# Oryza sativa Os01g0847700 – Os01g0847700 protein

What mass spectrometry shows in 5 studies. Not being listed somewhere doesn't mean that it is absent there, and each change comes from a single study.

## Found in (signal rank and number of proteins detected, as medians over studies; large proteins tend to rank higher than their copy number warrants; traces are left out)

- cultured cells  no. 320 of 1900 (1 study)
- seedling  no. 1200 of 4200 (1 study)
- shoot  no. 1500 of 4300 (1 study)
- shoot (Oryza sativa with Rhizoctonia solani)  no. 1600 of 4300 (1 study)
- leaf  no. 3000 of 8200 (2 studies, 1500 to 4500)